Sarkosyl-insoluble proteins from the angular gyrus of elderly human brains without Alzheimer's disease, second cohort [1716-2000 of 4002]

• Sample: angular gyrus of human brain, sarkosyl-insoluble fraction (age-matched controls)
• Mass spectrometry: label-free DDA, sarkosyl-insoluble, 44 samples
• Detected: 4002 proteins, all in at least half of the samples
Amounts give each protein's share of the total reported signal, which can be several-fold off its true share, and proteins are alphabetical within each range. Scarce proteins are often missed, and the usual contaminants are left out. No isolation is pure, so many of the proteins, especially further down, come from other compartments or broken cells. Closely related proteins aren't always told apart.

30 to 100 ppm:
• L-aminoadipate-semialdehyde dehydrogenase-phosphopantetheinyl transferase (AASDHPPT) [Q9NRN7]  annotated in: cytoplasm and cytosol
• ATP-binding cassette sub-family C member 5 (ABCC5) [O15440]  annotated in: basolateral cell membrane and Golgi
• Apoptotic chromatin condensation inducer in the nucleus (ACIN1) [Q9UKV3]  annotated in: nucleus and nucleoplasm
• Acylphosphatase-1 (ACYP1) [P07311]
• ADAMTS-like protein 1 (ADAMTSL1) [Q8N6G6]  annotated in: secreted and extracellular space
• Adenosine kinase (ADK) [P55263]  annotated in: nucleus and cytoplasm
• 2-aminoethanethiol dioxygenase (ADO) [Q96SZ5]
• Afadin (AFDN) [P55196]  annotated in: cell junction and adherens junction
• Transcription factor Gibbin (AHDC1) [Q5TGY3]  annotated in: nucleus and chromosome
• Alpha-2-HS-glycoprotein (AHSG) [P02765]  annotated in: secreted
• Adenylate kinase 2, mitochondrial (AK2) [P54819]  annotated in: mitochondrion
• Retinal dehydrogenase 2 (ALDH1A2) [O94788]  annotated in: cytoplasm
• Centrosome-associated protein ALMS1 (ALMS1) [Q8TCU4]  annotated in: cytoplasm and cytoskeleton
• Acidic leucine-rich nuclear phosphoprotein 32 family member A (ANP32A) [P39687]  annotated in: nucleus and cytoplasm
• AP-1 complex subunit gamma-1 (AP1G1) [O43747]  annotated in: Golgi and cytoplasmic vesicle
• AP-1 complex subunit mu-1 (AP1M1) [Q9BXS5]  annotated in: Golgi and cytoplasmic vesicle
• AP-4 complex subunit beta-1 (AP4B1) [Q9Y6B7]  annotated in: Golgi
• Methylthioribulose-1-phosphate dehydratase (APIP) [Q96GX9]  annotated in: cytoplasm
• Aquaporin-1 (AQP1) [P29972]  annotated in: cell membrane
• Rho guanine nucleotide exchange factor 12 (ARHGEF12) [Q9NZN5]  annotated in: cytoplasm and membrane
• PRA1 family protein 3 (ARL6IP5) [O75915]  annotated in: endoplasmic reticulum and cell membrane
• Actin-related protein 2/3 complex subunit 1B (ARPC1B) [O15143]  annotated in: cytoplasm and cytoskeleton
• Arylsulfatase B (ARSB) [P15848]  annotated in: lysosome and cell surface
• Autophagy-related protein 9B (ATG9B) [Q674R7]  annotated in: preautophagosomal structure membrane
• Sodium/potassium-transporting ATPase subunit alpha-4 (ATP1A4) [Q13733]  annotated in: cell membrane
• ATP synthase F(1) complex subunit delta, mitochondrial (ATP5F1D) [P30049]  annotated in: mitochondrion
• ATP synthase peripheral stalk subunit OSCP, mitochondrial (ATP5PO) [P48047]  annotated in: mitochondrion
• Beta-1,4-glucuronyltransferase 1 (B4GAT1) [O43505]  annotated in: Golgi
• Branched-chain-amino-acid aminotransferase, mitochondrial (BCAT2) [O15382]  annotated in: mitochondrion
• BCL-6 corepressor (BCOR) [Q6W2J9]  annotated in: nucleus
• Biglycan (BGN) [P21810]  annotated in: secreted and extracellular space
• Betaine--homocysteine S-methyltransferase 1 (BHMT) [Q93088]  annotated in: cytoplasm and cytosol
• Bridge-like lipid transfer protein family member 3A (BLTP3A) [Q6BDS2]  annotated in: late endosome
• Complement C1s subcomponent (C1S) [P09871]  annotated in: secreted and cell surface
• Complement component C9 (C9) [P02748]  annotated in: secreted and target cell membrane
• Carbonic anhydrase 5B, mitochondrial (CA5B) [Q9Y2D0]  annotated in: mitochondrion
• Calbindin (CALB1) [P05937]
• Calpain-5 (CAPN5) [O15484]
• Calcyphosin (CAPS) [Q13938]  annotated in: cytoplasm
• Cell cycle and apoptosis regulator protein 2 (CCAR2) [Q8N163]  annotated in: nucleus and cytoplasm
• Coiled-coil domain-containing protein 30 (CCDC30) [Q5VVM6]
• Coiled-coil domain-containing protein 40 (CCDC40) [Q4G0X9]  annotated in: cytoplasm and cell projection
• Coiled-coil domain-containing 92B (CCDC92B) [A0A8I5KY20]
• Cyclin-Y (CCNY) [Q8ND76]  annotated in: cell membrane and nucleus
• CUGBP Elav-like family member 2 (CELF2) [O95319]  annotated in: nucleus and cytoplasm
• Centromere-associated protein E (CENPE) [Q02224]  annotated in: chromosome and centromere
• Cilia- and flagella-associated protein 47 (CFAP47) [Q6ZTR5]  annotated in: cytoplasm and cytoskeleton
• Cilia- and flagella-associated protein 91 (CFAP91) [Q7Z4T9]  annotated in: mitochondrion and cytoplasm
• Charged multivesicular body protein 1b (CHMP1B) [Q7LBR1]  annotated in: cytoplasm and cytosol
• Clustered mitochondria protein homolog (CLUH) [O75153]  annotated in: cytoplasm and cytoplasmic granule
• Citramalyl-CoA lyase, mitochondrial (CLYBL) [Q8N0X4]  annotated in: mitochondrion
• UMP-CMP kinase (CMPK1) [P30085]  annotated in: nucleus and cytoplasm
• Contactin-associated protein-like 5 (CNTNAP5) [Q8WYK1]  annotated in: membrane
• Collagen alpha-2(XI) chain (COL11A2) [P13942]  annotated in: secreted and extracellular space
• Collagen alpha-3(IV) chain (COL4A3) [Q01955]  annotated in: secreted and extracellular space
• COP9 signalosome complex subunit 7a (COPS7A) [Q9UBW8]  annotated in: cytoplasm and nucleus
• Cytochrome c oxidase subunit 4 isoform 1, mitochondrial (COX4I1) [P13073]  annotated in: mitochondrion
• Ciliogenesis and planar polarity effector 1 (CPLANE1) [Q9H799]  annotated in: membrane and cell projection
• Carnitine O-palmitoyltransferase 2, mitochondrial (CPT2) [P23786]  annotated in: mitochondrion
• Cellular retinoic acid-binding protein 1 (CRABP1) [P29762]  annotated in: cytoplasm
• Rootletin (CROCC) [Q5TZA2]  annotated in: cytoplasm and cytoskeleton
• Casein kinase II subunit alpha (CSNK2A1) [P68400]  annotated in: nucleus
• Ubiquitin carboxyl-terminal hydrolase CYLD (CYLD) [Q9NQC7]  annotated in: cytoplasm and perinuclear region
• CYFIP-related Rac1 interactor A (CYRIA) [Q9H0Q0]  annotated in: membrane
• CXXC motif containing zinc binding protein (CZIB) [Q9NWV4]
• Dystroglycan 1 (DAG1) [Q14118]  annotated in: secreted and extracellular space
• Dehydrogenase/reductase SDR family member 13 (DHRS13) [Q6UX07]  annotated in: secreted
• ATP-dependent RNA helicase A (DHX9) [Q08211]  annotated in: nucleus and nucleoplasm
• DnaJ homolog subfamily B member 2 (DNAJB2) [P25686]  annotated in: cytoplasm and nucleus
• Dynein heavy chain domain-containing protein 1 (DNHD1) [Q96M86]  annotated in: cell projection and cilium
• 5-hydroxymethyl-dUMP N-hydrolase (DNPH1) [O43598]  annotated in: cytoplasm and nucleus
• Histone-lysine N-methyltransferase, H3 lysine-79 specific (DOT1L) [Q8TEK3]  annotated in: nucleus
• Ethylmalonyl-CoA decarboxylase (ECHDC1) [Q9NTX5]  annotated in: cytoplasm and cytosol
• Endonuclease/exonuclease/phosphatase family domain-containing protein 1 (EEPD1) [Q7L9B9]
• EGF-containing fibulin-like extracellular matrix protein 1 (EFEMP1) [Q12805]  annotated in: secreted and extracellular space
• Pro-epidermal growth factor (EGF) [P01133]  annotated in: membrane
• Eukaryotic translation initiation factor 2 subunit 2 (EIF2S2) [P20042]  annotated in: cytoplasm and cytosol
• Eukaryotic translation initiation factor 3 subunit B (EIF3B) [P55884]  annotated in: cytoplasm and stress granule
• Eukaryotic translation initiation factor 3 subunit L (EIF3L) [Q9Y262]  annotated in: cytoplasm
• Eukaryotic translation initiation factor 4 gamma 1 (EIF4G1) [Q04637]  annotated in: cytoplasm and nucleus
• Ephrin type-A receptor 4 (EPHA4) [P54764]  annotated in: cell membrane and cell projection
• Epiplakin (EPPK1) [P58107]  annotated in: cytoplasm and cytoskeleton
• Erlin-2 (ERLIN2) [O94905]  annotated in: endoplasmic reticulum
• Eukaryotic peptide chain release factor subunit 1 (ETF1) [P62495]  annotated in: cytoplasm
• Persulfide dioxygenase ETHE1, mitochondrial (ETHE1) [O95571]  annotated in: cytoplasm and nucleus
• FERM, ARHGEF and pleckstrin domain-containing protein 1 (FARP1) [Q9Y4F1]  annotated in: cell membrane and synapse
• Fibroblast growth factor 1 (FGF1) [P05230]  annotated in: secreted and cytoplasm
• Protein flightless-1 homolog (FLII) [Q13045]  annotated in: nucleus and cytoplasm
• Forkhead box protein K1 (FOXK1) [P85037]  annotated in: nucleus and cytoplasm
• Alpha-ketoglutarate-dependent dioxygenase FTO (FTO) [Q9C0B1]  annotated in: nucleus and cytoplasm
• GRB2-associated-binding protein 3 (GAB3) [Q8WWW8]
• Vitamin D-binding protein (GC) [P02774]  annotated in: secreted
• 2-amino-3-ketobutyrate coenzyme A ligase, mitochondrial (GCAT) [O75600]  annotated in: mitochondrion and nucleus
• ATPase GET3 (GET3) [O43681]  annotated in: cytoplasm and endoplasmic reticulum
• GDNF family receptor alpha-2 (GFRA2) [O00451]  annotated in: cell membrane
• GDP-L-fucose synthase (GFUS) [Q13630]
• Glutaredoxin-1 (GLRX) [P35754]  annotated in: cytoplasm
• Glucocorticoid modulatory element-binding protein 1 (GMEB1) [Q9Y692]  annotated in: nucleus and cytoplasm
• Guanine nucleotide-binding protein subunit alpha-11 (GNA11) [P29992]  annotated in: cell membrane and cytoplasm
• Guanine nucleotide-binding protein subunit beta-4 (GNB4) [Q9HAV0]
• Golgin subfamily A member 2 (GOLGA2) [Q08379]  annotated in: Golgi and endoplasmic reticulum
• Glutathione S-transferase Mu 1 (GSTM1) [P09488]  annotated in: cytoplasm
• Glutathione S-transferase Mu 5 (GSTM5) [P46439]  annotated in: cytoplasm
• General transcription factor II-I repeat domain-containing protein 2B (GTF2IRD2B) [Q6EKJ0]  annotated in: nucleus
• Guanylate cyclase soluble subunit beta-1 (GUCY1B1) [Q02153]  annotated in: cytoplasm
• Histone H1.4 (H1-4) [P10412]  annotated in: nucleus and chromosome
• Hemoglobin subunit epsilon (HBE1) [P02100]
• HLA class I histocompatibility antigen, A alpha chain (HLA-A) [P04439]  annotated in: cell membrane and endoplasmic reticulum
• Hemicentin-1 (HMCN1) [Q96RW7]  annotated in: secreted and extracellular space
• High mobility group protein B2 (HMGB2) [P26583]  annotated in: nucleus and chromosome
• Heterogeneous nuclear ribonucleoproteins C1/C2 (HNRNPC) [P07910]  annotated in: nucleus
• Heterochromatin protein 1-binding protein 3 (HP1BP3) [Q5SSJ5]  annotated in: nucleus and chromosome
• Serine protease HTRA1 (HTRA1) [Q92743]  annotated in: cell membrane and secreted
• Huntingtin (HTT) [P42858]  annotated in: cytoplasm and nucleus
• Isoleucine--tRNA ligase, cytoplasmic (IARS1) [P41252]  annotated in: cytoplasm and cytosol
• Probable non-functional immunoglobulin heavy variable 3-38 (IGHV3-38) [A0A0C4DH36]  annotated in: secreted and cell membrane
• Immunoglobulin heavy variable 3-49 (IGHV3-49) [A0A0A0MS15]  annotated in: secreted and cell membrane
• Probable non-functional immunoglobulinn kappa variable 1-37 (IGKV1-37) [A0A075B6S9]  annotated in: secreted and cell membrane
• Immunoglobulin kappa variable 3D-11 (IGKV3D-11) [A0A0A0MRZ8]  annotated in: secreted and cell membrane
• Immunoglobulin kappa variable 6D-21 (IGKV6D-21) [A0A0A0MT36]  annotated in: secreted and cell membrane
• Immunoglobulin lambda constant 2 (IGLC2) [P0DOY2]  annotated in: secreted and cell membrane
• Immunoglobulin lambda variable 3-19 (IGLV3-19) [P01714]  annotated in: secreted and cell membrane
• Scaffold protein ILK (ILK) [Q13418]  annotated in: cell junction and focal adhesion
• Inositol polyphosphate 1-phosphatase (INPP1) [P49441]
• Iron-sulfur cluster assembly enzyme ISCU (ISCU) [Q9H1K1]  annotated in: mitochondrion and cytoplasm
• Isochorismatase domain-containing protein 2 (ISOC2) [Q96AB3]  annotated in: cytoplasm and nucleus
• Integrin alpha-V (ITGAV) [P06756]  annotated in: cell membrane and cell junction
• KH domain-containing, RNA-binding, signal transduction-associated protein 1 (KHDRBS1) [Q07666]  annotated in: nucleus and cytoplasm
• Sickle tail protein homolog (KIAA1217) [Q5T5P2]  annotated in: cytoplasm and cytoskeleton
• Kinesin-like protein KIF1B (KIF1B) [O60333]  annotated in: cytoplasm and cytoskeleton
• Kinesin-like protein KIF21A (KIF21A) [Q7Z4S6]  annotated in: cytoplasm and cytoskeleton
• Chromosome-associated kinesin KIF4A (KIF4A) [O95239]  annotated in: nucleus and cytoplasm
• Kelch domain-containing protein 7B (KLHDC7B) [Q96G42]
• Kelch-like protein 10 (KLHL10) [Q6JEL2]  annotated in: cytoplasm
• Kininogen-1 (KNG1) [P01042]  annotated in: secreted and extracellular space
• Kynurenine--oxoglutarate transaminase 3 (KYAT3) [Q6YP21]
• Laminin subunit alpha-1 (LAMA1) [P25391]  annotated in: secreted and extracellular space
• Ragulator complex protein LAMTOR1 (LAMTOR1) [Q6IAA8]  annotated in: lysosome and late endosome membrane
• Leucine--tRNA ligase, cytoplasmic (LARS1) [Q9P2J5]  annotated in: cytoplasm
• Lamin-B2 (LMNB2) [Q03252]  annotated in: nucleus
• LIM domain only protein 7 (LMO7) [Q8WWI1]
• Leucine-rich alpha-2-glycoprotein (LRG1) [P02750]  annotated in: secreted
• U6 snRNA-associated Sm-like protein LSm3 (LSM3) [P62310]  annotated in: nucleus
• Luc7-like protein 3 (LUC7L3) [O95232]  annotated in: nucleus
• Ly-6/neurotoxin-like protein 1 (LYNX1) [P0DP58]  annotated in: cell membrane and cell projection
• Lysozyme C (LYZ) [P61626]  annotated in: secreted
• Membrane-associated guanylate kinase, WW and PDZ domain-containing protein 2 (MAGI2) [Q86UL8]  annotated in: cytoplasm and late endosome
• Amine oxidase [flavin-containing] B (MAOB) [P27338]  annotated in: mitochondrion
• Dual specificity mitogen-activated protein kinase kinase 4 (MAP2K4) [P45985]  annotated in: cytoplasm and nucleus
• MAP6 domain-containing protein 1 (MAP6D1) [Q9H9H5]  annotated in: Golgi and cytoplasm
• Ensconsin (MAP7) [Q14244]  annotated in: cytoplasm and perinuclear region
• Microtubule-associated protein RP/EB family member 2 (MAPRE2) [Q15555]  annotated in: cytoplasm and cytoskeleton
• [F-actin]-monooxygenase MICAL3 (MICAL3) [Q7RTP6]  annotated in: cytoplasm and cell cortex
• Proliferation marker protein Ki-67 (MKI67) [P46013]  annotated in: chromosome and nucleus
• DBH-like monooxygenase protein 1 (MOXD1) [Q6UVY6]  annotated in: endoplasmic reticulum
• Ras-related protein M-Ras (MRAS) [O14807]  annotated in: cell membrane
• Large ribosomal subunit protein uL2m (MRPL2) [Q5T653]  annotated in: mitochondrion
• Large ribosomal subunit protein bL20m (MRPL20) [Q9BYC9]  annotated in: mitochondrion
• Large ribosomal subunit protein mL41 (MRPL41) [Q8IXM3]  annotated in: mitochondrion
• Large ribosomal subunit protein uL29m (MRPL47) [Q9HD33]  annotated in: mitochondrion
• Myosin-14 (MYH14) [Q7Z406]
• Alpha-N-acetylglucosaminidase (NAGLU) [P54802]  annotated in: lysosome
• Neurobeachin-like protein 2 (NBEAL2) [Q6ZNJ1]  annotated in: endoplasmic reticulum
• Protein NDRG4 (NDRG4) [Q9ULP0]  annotated in: cytoplasm and cytosol
• NADH dehydrogenase [ubiquinone] iron-sulfur protein 2, mitochondrial (NDUFS2) [O75306]  annotated in: mitochondrion
• NADH dehydrogenase [ubiquinone] iron-sulfur protein 3, mitochondrial (NDUFS3) [O75489]  annotated in: mitochondrion
• NADH dehydrogenase [ubiquinone] flavoprotein 2, mitochondrial (NDUFV2) [P19404]  annotated in: mitochondrion
• N-terminal EF-hand calcium-binding protein 1 (NECAB1) [Q8N987]  annotated in: cytoplasm
• Ubiquitin-like protein NEDD8 (NEDD8) [Q15843]  annotated in: nucleus
• Nestin (NES) [P48681]
• Neurite extension and migration factor (NEXMIF) [Q5QGS0]  annotated in: nucleus and cytoplasm
• Cysteine desulfurase (NFS1) [Q9Y697]  annotated in: mitochondrion and cytoplasm
• Neugrin (NGRN) [Q9NPE2]  annotated in: nucleus and secreted
• Neuroligin-3 (NLGN3) [Q9NZ94]  annotated in: cell membrane and synapse
• NACHT, LRR and PYD domains-containing protein 8 (NLRP8) [Q86W28]  annotated in: cytoplasm
• tRNA (cytosine(72)-C(5))-methyltransferase NSUN6 (NSUN6) [Q8TEA1]  annotated in: cytoplasm
• Nucleobindin-1 (NUCB1) [Q02818]  annotated in: Golgi and cytoplasm
• Nuclear ubiquitous casein and cyclin-dependent kinase substrate 1 (NUCKS1) [Q9H1E3]  annotated in: nucleus and chromosome
• Nuclear mitotic apparatus protein 1 (NUMA1) [Q14980]  annotated in: nucleus and nucleoplasm
• Nuclear RNA export factor 1 (NXF1) [Q9UBU9]  annotated in: nucleus and nucleoplasm
• Olfactory receptor 10A5 (OR10A5) [Q9H207]  annotated in: cell membrane
• Oxysterol-binding protein 2 (OSBP2) [Q969R2]  annotated in: membrane and cytoplasmic vesicle
• Proteasomal ATPase-associated factor 1 (PAAF1) [Q9BRP4]
• PALM2-AKAP2 fusion protein (PALM2AKAP2) [Q9Y2D5]  annotated in: apical cell membrane
• Protocadherin-9 (PCDH9) [Q9HC56]  annotated in: cell membrane
• Pecanex-like protein 2 (PCNX2) [A6NKB5]  annotated in: membrane
• ProSAAS (PCSK1N) [Q9UHG2]  annotated in: secreted and Golgi
• 28 kDa heat- and acid-stable phosphoprotein (PDAP1) [Q13442]
• Prefoldin subunit 6 (PFDN6) [O15212]
• PHD finger protein 24 (PHF24) [Q9UPV7]
• 5-phosphohydroxy-L-lysine phospho-lyase (PHYKPL) [Q8IUZ5]  annotated in: mitochondrion
• Polymeric immunoglobulin receptor (PIGR) [P01833]  annotated in: cell membrane and secreted
• 1-phosphatidylinositol 4,5-bisphosphate phosphodiesterase beta-3 (PLCB3) [Q01970]  annotated in: cytoplasm and membrane
• Plexin domain-containing protein 2 (PLXDC2) [Q6UX71]  annotated in: membrane
• Plexin-A4 (PLXNA4) [Q9HCM2]  annotated in: cell membrane
• Mitochondrial-processing peptidase subunit beta (PMPCB) [O75439]  annotated in: mitochondrion
• Pinin (PNN) [Q9H307]  annotated in: nucleus and cell junction
• Protein POF1B (POF1B) [Q8WVV4]  annotated in: cell junction and tight junction
• Liprin-alpha-4 (PPFIA4) [O75335]  annotated in: cytoplasm and cell surface
• Serine/threonine-protein phosphatase PP1-alpha catalytic subunit (PPP1CA) [P62136]  annotated in: cytoplasm and nucleus
• cAMP-dependent protein kinase catalytic subunit alpha (PRKACA) [P17612]  annotated in: cytoplasm and cell membrane
• cAMP-dependent protein kinase catalytic subunit beta (PRKACB) [P22694]  annotated in: cytoplasm and cell membrane
• Protein kinase C beta type (PRKCB) [P05771]  annotated in: cytoplasm and nucleus
• Vitamin K-dependent protein S (PROS1) [P07225]  annotated in: secreted
• PC4 and SFRS1-interacting protein (PSIP1) [O75475]  annotated in: nucleus
• N-acetyltaurine hydrolase (PTER) [Q96BW5]  annotated in: cytoplasm and cytosol
• Protein-tyrosine kinase 2-beta (PTK2B) [Q14289]  annotated in: cytoplasm and perinuclear region
• Parvalbumin alpha (PVALB) [P20472]
• Queuosine 5'-phosphate N-glycosylase/hydrolase (QNG1) [Q5T6V5]
• Ras-related protein Rab-15 (RAB15) [P59190]  annotated in: cell membrane
• Ras-related protein Rab-3D (RAB3D) [O95716]  annotated in: cell membrane
• Ras-related protein Rap-1b (RAP1B) [P61224]  annotated in: cell membrane and cytoplasm
• Ribokinase (RBKS) [Q9H477]  annotated in: cytoplasm and nucleus
• Regulator of G-protein signaling 17 (RGS17) [Q9UGC6]  annotated in: membrane and synapse
• Ras and Rab interactor 2 (RIN2) [Q8WYP3]  annotated in: cytoplasm
• Replication protein A 70 kDa DNA-binding subunit (RPA1) [P27694]  annotated in: nucleus and pml body
• Ribose-5-phosphate isomerase (RPIA) [P49247]
• Large ribosomal subunit protein uL5 (RPL11) [P62913]  annotated in: nucleus and nucleolus
• Large ribosomal subunit protein eL14 (RPL14) [P50914]  annotated in: cytoplasm
• Large ribosomal subunit protein uL22 (RPL17) [P18621]  annotated in: cytoplasm
• Large ribosomal subunit protein uL24 (RPL26) [P61254]  annotated in: cytoplasm
• Large ribosomal subunit protein uL15 (RPL27A) [P46776]  annotated in: cytoplasm
• Large ribosomal subunit protein eL36 (RPL36) [Q9Y3U8]  annotated in: cytoplasm and cytosol
• Large ribosomal subunit protein P2 (RPLP2) [P05387]
• Small ribosomal subunit protein uS17 (RPS11) [P62280]  annotated in: cytoplasm and nucleus
• Small ribosomal subunit protein uS15 (RPS13) [P62277]  annotated in: cytoplasm and nucleus
• Small ribosomal subunit protein eS7 (RPS7) [P62081]  annotated in: cytoplasm and cytoskeleton
• Ryanodine receptor 2 (RYR2) [Q92736]  annotated in: sarcoplasmic reticulum membrane
• Protein S100-A11 (S100A11) [P31949]  annotated in: cytoplasm and nucleus
• Protein S100-A16 (S100A16) [Q96FQ6]  annotated in: nucleus and nucleolus
• Myotubularin-related protein 5 (SBF1) [O95248]  annotated in: cytoplasm and perinuclear region
• Selenocysteine lyase (SCLY) [Q96I15]  annotated in: cytoplasm and cytosol
• Sodium channel protein type 4 subunit alpha (SCN4A) [P35499]  annotated in: cell membrane
• Secernin-3 (SCRN3) [Q0VDG4]
• Protein transport protein Sec16A (SEC16A) [O15027]  annotated in: endoplasmic reticulum and Golgi
• Protein transport protein Sec31A (SEC31A) [O94979]  annotated in: cytoplasm and cytoplasmic vesicle
• Semaphorin-4D (SEMA4D) [Q92854]  annotated in: cell membrane
• Selenide, water dikinase 1 (SEPHS1) [P49903]  annotated in: cell membrane and nucleus
• Glia-derived nexin (SERPINE2) [P07093]  annotated in: secreted and extracellular space
• SERTA domain-containing protein 4 (SERTAD4) [Q9NUC0]
• Histone-lysine N-methyltransferase SETD2 (SETD2) [Q9BYW2]  annotated in: nucleus and chromosome
• Small glutamine-rich tetratricopeptide repeat-containing protein alpha (SGTA) [O43765]  annotated in: cytoplasm and nucleus
• Small glutamine-rich tetratricopeptide repeat-containing protein beta (SGTB) [Q96EQ0]
• Excitatory amino acid transporter 1 (SLC1A3) [P43003]  annotated in: cell membrane
• Structural maintenance of chromosomes protein 1A (SMC1A) [Q14683]  annotated in: nucleus and chromosome
• Small nuclear ribonucleoprotein E (SNRPE) [P62304]  annotated in: cytoplasm and cytosol
• SPATS2-like protein (SPATS2L) [Q9NUQ6]  annotated in: cytoplasm and nucleus
• Spectrin beta chain, non-erythrocytic 4 (SPTBN4) [Q9H254]  annotated in: cytoplasm and cytoskeleton
• Serine/arginine-rich splicing factor 7 (SRSF7) [Q16629]  annotated in: nucleus and cytoplasm
• Activated RNA polymerase II transcriptional coactivator p15 (SUB1) [P53999]  annotated in: nucleus
• Sushi domain-containing protein 2 (SUSD2) [Q9UGT4]  annotated in: cell membrane
• Small VCP/p97-interacting protein (SVIP) [Q8NHG7]  annotated in: membrane and smooth endoplasmic reticulum membrane
• Synaptotagmin-11 (SYT11) [Q9BT88]  annotated in: cytoplasmic vesicle membrane and perikaryon
• Tyrosine aminotransferase (TAT) [P17735]
• Tubulin-specific chaperone E (TBCE) [Q15813]  annotated in: cytoplasm and cytoskeleton
• Tudor domain-containing protein 7 (TDRD7) [Q8NHU6]  annotated in: cytoplasm
• Thrombospondin-1 (THBS1) [P07996]  annotated in: secreted and cell surface
• Rho guanine nucleotide exchange factor TIAM1 (TIAM1) [Q13009]  annotated in: cell junction and cell membrane
• Metalloproteinase inhibitor 3 (TIMP3) [P35625]  annotated in: secreted and extracellular space
• Tropomyosin beta chain (TPM2) [P07951]  annotated in: cytoplasm and cytoskeleton
• Transformer-2 protein homolog beta (TRA2B) [P62995]  annotated in: nucleus
• Heat shock protein 75 kDa, mitochondrial (TRAP1) [Q12931]  annotated in: mitochondrion
• Translin-associated protein X (TSNAX) [Q99598]  annotated in: cytoplasm and perinuclear region
• E3 ubiquitin-protein ligase TTC3 (TTC3) [P53804]  annotated in: nucleus and cytoplasm
• Tetratricopeptide repeat protein 38 (TTC38) [Q5R3I4]
• Tubulin alpha chain-like 3 (TUBAL3) [A6NHL2]  annotated in: cytoplasm and cytoskeleton
• Tubulin beta-2B chain (TUBB2B) [Q9BVA1]  annotated in: cytoplasm and cytoskeleton
• Twinfilin-2 (TWF2) [Q6IBS0]  annotated in: cytoplasm and cytoskeleton
• Uveal autoantigen with coiled-coil domains and ankyrin repeats (UACA) [Q9BZF9]  annotated in: nucleus and cytoplasm
• Ubiquitin-conjugating enzyme E2 Z (UBE2Z) [Q9H832]  annotated in: cytoplasm and nucleus
• Ubinuclein-2 (UBN2) [Q6ZU65]
• General vesicular transport factor p115 (USO1) [O60763]  annotated in: cytoplasm and cytosol
• Vesicle-associated membrane protein-associated protein B/C (VAPB) [O95292]  annotated in: endoplasmic reticulum
• Non-selective voltage-gated ion channel VDAC1 (VDAC1) [P21796]  annotated in: mitochondrion and cell membrane
• Non-selective voltage-gated ion channel VDAC2 (VDAC2) [P45880]  annotated in: mitochondrion and membrane
• Neurosecretory protein VGF (VGF) [O15240]  annotated in: secreted and cytoplasmic vesicle
• Intermembrane lipid transfer protein VPS13D (VPS13D) [Q5THJ4]
• Vacuolar protein sorting-associated protein 29 (VPS29) [Q9UBQ0]  annotated in: cytoplasm and membrane
• WD repeat-containing protein 47 (WDR47) [O94967]  annotated in: cytoplasm and cytoskeleton
• Serine/threonine-protein kinase WNK1 (WNK1) [Q9H4A3]  annotated in: cytoplasm and nucleus
• Xaa-Pro aminopeptidase 3 (XPNPEP3) [Q9NQH7]  annotated in: mitochondrion and cytoplasm
• 5'-3' exoribonuclease 2 (XRN2) [Q9H0D6]  annotated in: nucleus and nucleolus
• Zinc finger protein 268 (ZNF268) [Q14587]  annotated in: nucleus and cytoplasm
• Zinc finger protein 583 (ZNF583) [Q96ND8]  annotated in: nucleus
• Zyxin (ZYX) [Q15942]  annotated in: cytoplasm and cytoskeleton